## Fasting plasma metabolites in obese African-American women with and without type 2 diabetes

Fasting EDTA plasma from obese African-American women with type 2 diabetes was compared with plasma from obese women without diabetes, using derivatization and gas chromatography–time-of-flight mass spectrometry. Participants with diabetes skipped their oral drugs and long-acting insulin the evening before and the morning of sampling. Type 2 diabetes arises from insulin resistance and failing insulin secretion, which disturbs glucose, fat and amino acid metabolism.

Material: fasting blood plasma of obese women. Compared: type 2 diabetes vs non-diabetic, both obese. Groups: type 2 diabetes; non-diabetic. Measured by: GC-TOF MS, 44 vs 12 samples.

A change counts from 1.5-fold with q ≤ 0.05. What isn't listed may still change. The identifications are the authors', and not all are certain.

Of 106 compounds tested, 6 were higher and 1 lower in “type 2 diabetes” than in “non-diabetic”.

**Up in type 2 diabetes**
Compound	Factor	Replicates agreeing	q
3-Hydroxybutyric acid	2.3-fold	39/44	0.004
Oleic acid	2.2-fold	40/44	0.0009
Fructose	2-fold	44/44	4e-09
Gluconic acid	1.9-fold	44/44	2e-10
Palmitoleic acid	1.7-fold	39/44	0.03
2-Hydroxybutyric acid	1.5-fold	36/40	0.04

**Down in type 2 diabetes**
Name	Factor	Replicates agreeing	q
Glycerol 3-phosphate	1.6-fold	38/44	0.002

The ketone body 3-hydroxybutyric acid, the free fatty acids oleic and palmitoleic acid, and the sugar-derived fructose and gluconic acid are higher with diabetes, which fits poorer insulin control of fat breakdown and higher blood glucose. 2-Hydroxybutyric acid, an established marker of insulin resistance, also rises. Because diabetic participants withheld their usual medication before sampling, and the two groups may differ in age and treatment, some of these differences could reflect acute loss of therapy rather than the disease alone.